carnitine O-palmitoyltransferase (whd), Drosophila melanogaster

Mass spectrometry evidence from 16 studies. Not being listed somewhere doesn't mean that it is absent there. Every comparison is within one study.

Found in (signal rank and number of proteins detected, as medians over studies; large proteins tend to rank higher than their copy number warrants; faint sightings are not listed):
- head: #640 of 5300 (3 studies, 440 to 1100)
- S2R+ cells: #810 of 4200 (1 study)
- flight muscle: #740 of 2200 (1 study)
- whole body: #1100 of 4900 (2 studies, 620 to 1600)
- midgut: #680 of 1400 (3 studies, 500 to 970)
- prepupa: #1600 of 6900 (1 study)
- female reproductive tract: #910 of 1700 (1 study)
- larva: #1700 of 5100 (2 studies, 1500 to 1800)
- male accessory gland: #1000 of 1500 (1 study)
- testis: #3300 of 5700 (1 study)

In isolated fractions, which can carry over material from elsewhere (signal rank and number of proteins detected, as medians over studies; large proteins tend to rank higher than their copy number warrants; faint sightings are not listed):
- S2 cells, lipid droplets: #230 of 4100 (1 study)

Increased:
- fat body of third instar Drosophila melanogaster larvae | POLγ exonuclease-deficient mtDNA mutator vs tamas wild-type control | 2.2× (n=4)

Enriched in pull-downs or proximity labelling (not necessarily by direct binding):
- NeutrAvidin pull-downs of biotinylated proteins from fat body of Drosophila melanogaster larvae 6 h after wing imaginal disc ablation | Golgi Mgat2-TurboID vs cytosolic V5-TurboID labeling | 2.1× (n=3)

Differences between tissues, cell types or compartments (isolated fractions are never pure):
- Drosophila melanogaster | jump muscle vs flight muscle | 1.8× lower (n=2)